## LPU83_2459, Putative binding protein BMEII0691, Rhizobium favelukesii [W6RB97]

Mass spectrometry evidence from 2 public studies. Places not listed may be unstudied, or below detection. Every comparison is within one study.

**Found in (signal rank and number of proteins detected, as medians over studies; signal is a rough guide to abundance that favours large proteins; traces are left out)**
- cultured cells; #1500 of 3300 (1 study)

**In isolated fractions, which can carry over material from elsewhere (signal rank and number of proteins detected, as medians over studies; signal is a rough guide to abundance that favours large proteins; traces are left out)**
- cultured cells, cytosol; #370 of 1800 (1 study)
- cultured cells, membranes; #710 of 2800 (1 study)